== Wdr82 WD repeat-containing protein 82, Mus musculus (entries 1 to 160 of 321) ==

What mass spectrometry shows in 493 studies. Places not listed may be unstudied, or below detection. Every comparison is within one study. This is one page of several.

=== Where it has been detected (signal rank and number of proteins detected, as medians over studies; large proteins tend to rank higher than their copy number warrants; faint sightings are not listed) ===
- late 2-cell embryo — #490 of 5200 (2 studies, 470 to 510)
- T cells — #530 of 6100 (3 studies, 520 to 1500)
- forebrain excitatory neurons — #470 of 4700 (1 study)
- late 1-cell embryo — #510 of 5200 (2 studies, 480 to 530)
- spinal cord stem cell cultures — #520 of 4900 (1 study)
- monocytic MDSCs — #330 of 1900 (1 study)
- MII oocytes — #480 of 3800 (4 studies, 390 to 540)
- germinal vesicle oocytes — #520 of 3800 (2 studies, 440 to 600)
- metaphase II oocytes — #360 of 1600 (1 study)
- KP-1 cells — #580 of 3600 (1 study)
- pluripotent stem cells — #910 of 7000 (1 study)
- oocytes — #490 of 2000 (8 studies, middle half 380 to 690)
- 1-cell embryo — #490 of 2000 (2 studies, 420 to 570)
- NSC-34 cells — #900 of 6300 (1 study)
- 2-cell embryo — #490 of 1800 (2 studies, 410 to 560)
- pancreatic epithelial cells — #840 of 5400 (1 study)
- 4-cell embryo — #510 of 1700 (4 studies, 420 to 570)
- KPK cells — #750 of 3700 (1 study)
- oocytes and preimplantation embryos — #640 of 2600 (1 study)
- neocortex — #900 of 5100 (1 study)
- blood basophils — #790 of 3700 (1 study)
- embryo — #970 of 5400 (2 studies, 520 to 1400)
- CD4+ T cells — #1100 of 6600 (8 studies, middle half 1000 to 1200)
- N9 microglia — #1100 of 6300 (1 study)
- primary neurons — #1300 of 9200 (1 study)
- fetal liver HSPCs — #860 of 3800 (1 study)
- lymph node T cells — #1200 of 7000 (1 study)
- kidney medullary cells — #950 of 4200 (1 study)
- CD8+ T cells — #1200 of 6600 (13 studies, middle half 960 to 1800)
- subcutaneous adipose tissue — #1400 of 8700 (1 study)
- visceral adipose tissue — #1400 of 8700 (1 study)
- spleen B cells — #1200 of 5900 (2 studies, 1100 to 1200)
- cardiac outflow tract — #1200 of 6200 (1 study)
- immortalized macrophages — #1100 of 4900 (1 study)
- 8-cell embryo — #670 of 1900 (4 studies, 400 to 860)
- marginal zone B cells — #1100 of 4900 (1 study)
- splenic marginal zone B cells — #1100 of 4900 (1 study)
- bone marrow inflammatory monocytes — #1300 of 6700 (1 study)
- B cells — #1300 of 6000 (3 studies, 720 to 2600)
- blood progenitor cells — #1500 of 8300 (1 study)
- retinal progenitor cells — #1200 of 4700 (1 study)
- neural progenitor cells — #1200 of 4600 (2 studies, 890 to 1400)
- morula — #850 of 2400 (4 studies, 730 to 940)
- cortical astrocytes — #1400 of 6500 (1 study)
- B16-F10 cells — #1500 of 7400 (1 study)
- cortical projection neurons — #660 of 1400 (1 study)
- embryo head — #1500 of 7400 (1 study)
- anterior presomitic mesoderm — #1600 of 7500 (1 study)
- naive CD8+ T cells — #1300 of 4700 (2 studies, 1100 to 1400)
- activated B cells — #1600 of 7800 (2 studies)
- RAW264.7 cells (Mus musculus with Streptococcus suis) — #990 of 2800 (1 study)
- full-grown oocytes — #1100 of 3200 (2 studies, 830 to 1300)
- somites — #1600 of 7500 (1 study)
- ML-1 cells — #1600 of 7000 (1 study)
- IMG microglial cells — #1700 of 7700 (2 studies, 1400 to 1900)
- bone marrow pro/pre-B cells — #1200 of 4200 (1 study)
- posterior presomitic mesoderm — #1600 of 7400 (1 study)
- gastruloids — #1400 of 5000 (1 study)
- spleen T cells — #1100 of 3300 (1 study)
- neural retina — #1500 of 6200 (2 studies, 1300 to 1800)
- activated splenocytes — #1400 of 5000 (1 study)
- small cell lung cancer cells — #1500 of 5700 (1 study)
- thoracic aorta — #1800 of 7900 (1 study)
- head — #1500 of 5800 (1 study)
- lineage-negative bone marrow cells — #1300 of 4000 (1 study)
- MH22a cells — #1600 of 6300 (1 study)
- glomerular endothelial cells — #1300 of 4000 (1 study)
- natural killer cells — #1400 of 4600 (2 studies, 1200 to 1500)
- LLC cells — #1500 of 5500 (1 study)
- spinal cord macrophages — #1900 of 8400 (1 study)
- preCFU-E bone marrow progenitors — #1400 of 4400 (1 study)
- embryonic stem cells — #1500 of 5000 (25 studies, middle half 1100 to 2000)
- small intestine — #1700 of 6900 (1 study)
- T-cell blasts — #1400 of 4100 (1 study)
- RAW264.7 cells — #1500 of 5100 (4 studies, 1400 to 2900)
- cortical neurons — #1600 of 5500 (7 studies, 980 to 4200)
- cerebellum — #1700 of 6300 (6 studies, 1100 to 3100)
- cortical neurons (Mus musculus with West Nile virus) — #1500 of 4800 (1 study)
- microglia — #1600 of 6000 (9 studies, middle half 1200 to 2300)
- preMegE bone marrow progenitors — #1400 of 4200 (1 study)
- neural stem cells — #1400 of 4000 (3 studies, 930 to 1900)
- ovary — #1800 of 6900 (2 studies, 1500 to 2100)
- thymus — #1900 of 7800 (3 studies, 1300 to 2200)
- rod photoreceptors — #720 of 1100 (1 study)
- γδT17 cells — #1700 of 6100 (1 study)
- mesangial cells — #1300 of 3500 (1 study)
- MEF cells — #1600 of 5100 (1 study)
- pancreatic cancer organoids — #1600 of 5100 (1 study)
- Hoxb8 progenitor cells — #1600 of 4800 (1 study)
- BV-2 cells — #1800 of 6200 (3 studies, 1700 to 2500)
- mIMCD-3 cells — #1700 of 5100 (2 studies, 1600 to 1800)
- CLU177 cells — #1500 of 4100 (1 study)
- Neuro-2a cells — #2000 of 7200 (2 studies, 1900 to 2100)
- cultured microglia — #2000 of 7000 (1 study)
- bone marrow monocytes — #1600 of 4100 (1 study)
- Ba/F3 cells — #1700 of 4900 (3 studies, 1500 to 1700)
- spermatogonia — #2100 of 7300 (1 study)
- kidney glomerulus — #2300 of 8800 (1 study)
- cortical cultures (Mus musculus with Human alphaherpesvirus 1) — #1600 of 4100 (1 study)
- MutuDC cells — #2000 of 6400 (1 study)
- bone marrow-derived macrophages — #1900 of 5600 (10 studies, middle half 1600 to 2400)
- naive CD4+ T cells — #1400 of 3100 (1 study)
- J774A.1 cells — #2000 of 5900 (1 study)
- embryonic fibroblasts — #2000 of 6400 (22 studies, middle half 1900 to 2400)
- dentate gyrus granule cell layer — #1600 of 3700 (1 study)
- intestinal organoids — #1900 of 5300 (2 studies, 1800 to 1900)
- peritoneal macrophages — #2100 of 6800 (1 study)
- muscle stem cells — #1900 of 5900 (2 studies, 1900 to 2000)
- cytotoxic T cells — #2100 of 6600 (5 studies, 1800 to 2100)
- primary myoblasts — #1800 of 5000 (2 studies, 1500 to 2100)
- preosteoclasts — #1900 of 5600 (1 study)
- synovial fluid cells — #1400 of 3100 (1 study)
- AML12 cells — #1600 of 4100 (3 studies, 1300 to 2600)
- embryonic cerebral cortex — #2000 of 6200 (2 studies, 1800 to 2200)
- B16 cells — #1900 of 5600 (1 study)
- colon (Mus musculus with Citrobacter rodentium) — #1800 of 4700 (1 study)
- fibroblasts — #2100 of 6400 (2 studies, 1900 to 2300)
- C2C12 cells — #2000 of 6100 (2 studies, 2000 to 2100)
- cortical cultures — #1700 of 4200 (1 study)
- Hoxb8-FL cells — #1300 of 2600 (1 study)
- calvarial osteoblasts — #1800 of 4800 (1 study)
- spermatocytes — #2200 of 7000 (1 study)
- leukemia stem cells — #2100 of 6100 (2 studies, 2000 to 2200)
- retina — #1900 of 5300 (8 studies, middle half 1700 to 2200)
- alveolar type 2 cells — #1600 of 3700 (1 study)
- hepatocytes — #2200 of 6600 (3 studies, 1900 to 2400)
- Th17 cells — #2100 of 6000 (1 study)
- AML cells — #2000 of 5600 (1 study)
- splenic red pulp macrophages — #2200 of 6400 (1 study)
- tendon — #1700 of 3600 (1 study)
- lung adenocarcinoma cells — #2100 of 5500 (1 study)
- GT1-7 cells — #1700 of 3700 (1 study)
- liver sinusoidal endothelial cells — #2200 of 6500 (1 study)
- testis — #2400 of 7200 (5 studies, 1500 to 3500)
- lung neutrophils — #1800 of 4000 (2 studies, 1700 to 1800)
- CGR8 cells — #2200 of 6000 (1 study)
- blastocyst — #1900 of 4400 (3 studies, 1600 to 2600)
- pancreatic cancer cells — #2400 of 7100 (1 study)
- round spermatids — #2200 of 6100 (2 studies, 2000 to 2500)
- lens — #1600 of 3100 (2 studies, 1400 to 1800)
- immortalized bone marrow-derived macrophages — #2100 of 5400 (2 studies, 2000 to 2200)
- lung tumor — #2000 of 5000 (2 studies, 1600 to 2500)
- bone marrow — #2300 of 6200 (3 studies, 1800 to 2400)
- hematopoietic progenitor cells — #2300 of 6600 (1 study)
- BMA3.1A7 cells — #2100 of 5500 (1 study)
- podocytes — #2100 of 5500 (2 studies, 2100 to 2200)
- olfactory bulb — #2000 of 4800 (2 studies, 1900 to 2100)
- neuroblastoma tumor — #2600 of 8200 (2 studies, 1500 to 3800)
- Paneth cells (Mus musculus with Salmonella enterica) — #2000 of 4600 (1 study)
- bone marrow neutrophils — #1800 of 3800 (2 studies, 1700 to 1900)
- bEnd.3 cells — #2200 of 5300 (2 studies, 1300 to 3000)
- thalamus — #2800 of 8800 (1 study)
- LM3 cells — #2200 of 5800 (1 study)
- calvaria — #2000 of 4600 (1 study)
- spleen — #2500 of 7000 (10 studies, middle half 2000 to 3000)
- tenocytes — #2300 of 6200 (1 study)
- ileum — #2400 of 6100 (1 study)
- lung fibroblasts — #2500 of 7100 (1 study)
- blood myeloid cells — #2400 of 6000 (1 study)
- spinal cord neural stem cells — #2300 of 5400 (1 study)